CYRIB (CYFIP-related Rac1 interactor B), Bos taurus

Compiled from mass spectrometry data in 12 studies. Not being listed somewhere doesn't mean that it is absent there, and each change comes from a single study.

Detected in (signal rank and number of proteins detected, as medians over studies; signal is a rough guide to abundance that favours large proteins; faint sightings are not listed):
peripheral blood lymphocytes [no. 190 of 1900 (1 study)]
milk somatic cells [no. 230 of 1500 (1 study)]
soft palate epithelial cells (Bos taurus with Foot-and-mouth disease virus) [no. 600 of 2400 (1 study)]
cerebral cortex [no. 440 of 1200 (1 study)]
submandibular gland [no. 880 of 3100 (1 study)]
MDBK cells [no. 1000 of 3100 (1 study)]
MDBK cells (Bos taurus with Caprine alphaherpesvirus 1) [no. 1000 of 3100 (1 study)]
arcuate nucleus [no. 1200 of 4300 (1 study)]
granulosa cells [no. 1200 of 4100 (1 study)]
testis [no. 1400 of 4400 (1 study)]
anterior pituitary [no. 1500 of 3800 (1 study)]
kidney [no. 1800 of 5200 (1 study)]

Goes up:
heat inactivation after EV depletion vs no heat inactivation — small extracellular vesicles isolated by ultracentrifugation from foetal bovine serum — 1.7× (n=3)